B4DM08 Cytochrome c oxidase assembly factor 6 homolog, Homo sapiens

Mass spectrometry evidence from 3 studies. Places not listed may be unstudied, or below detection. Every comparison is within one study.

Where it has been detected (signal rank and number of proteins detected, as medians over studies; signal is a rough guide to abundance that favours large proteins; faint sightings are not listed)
* H9 embryonic stem cells: no. 2500 of 4600 (1 study)
* HepG2 cells: no. 4500 of 7800 (1 study)
* A549 cells: no. 5000 of 8200 (1 study)
* HaCaT cells: no. 5700 of 8400 (1 study)

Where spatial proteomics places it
* mitochondrion: HEK293 cells